Drosophila melanogaster TMPK (Thymidylate kinase)

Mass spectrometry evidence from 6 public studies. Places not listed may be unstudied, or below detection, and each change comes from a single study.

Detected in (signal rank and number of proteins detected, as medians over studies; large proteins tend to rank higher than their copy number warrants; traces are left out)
• preblastoderm embryo extract	rank 130 of 2500 (1 study)
• S2R+ cells	rank 1900 of 4200 (1 study)
• prepupa	rank 3800 of 6900 (1 study)

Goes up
• POLγ exonuclease-deficient mtDNA mutator vs tamas wild-type control — whole third instar Drosophila melanogaster larvae — 1.6x (n=4)

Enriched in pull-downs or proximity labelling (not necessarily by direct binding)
• double-stranded ISD vs single-stranded ISD DNA — nucleic acid affinity pull-downs from lysates of Drosophila melanogaster S2 cells — quantified only in dsISD DNA (n=3)
• Cmb:GFP with GFP nanobody-TurboID vs flies without Cmb:GFP — streptavidin pull-downs from testes lysates of Drosophila expressing GFP nanobody-TurboID — quantified only in Cmb:GFP (n=3)